# TIA1 cytotoxic granule associated RNA binding protein (TIA1) in Equus caballus [A0A9L0RBP3]

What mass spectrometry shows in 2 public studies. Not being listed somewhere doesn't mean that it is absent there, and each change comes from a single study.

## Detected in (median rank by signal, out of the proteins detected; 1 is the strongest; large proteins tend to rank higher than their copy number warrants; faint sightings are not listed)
• myofibroblasts — no. 1400 of 3200 (1 study)
• common digital extensor tendon — no. 1700 of 3800 (1 study)
• superficial digital flexor tendon — no. 1900 of 4600 (1 study)
• deep digital flexor tendon — no. 1900 of 3900 (1 study)